== PDK2 (pyruvate dehydrogenase kinase, isozyme 2), Equus caballus ==

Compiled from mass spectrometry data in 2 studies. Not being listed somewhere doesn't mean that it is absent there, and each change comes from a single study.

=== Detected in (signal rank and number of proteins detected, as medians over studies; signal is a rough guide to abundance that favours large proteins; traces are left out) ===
- right ventricle | #1300 of 4600 (1 study)
- right atrium | #1400 of 3900 (2 studies, 1100 to 1600)
- left atrium | #1400 of 3800 (2 studies, 1300 to 1500)
- left ventricle | #1600 of 3600 (2 studies, 1400 to 1800)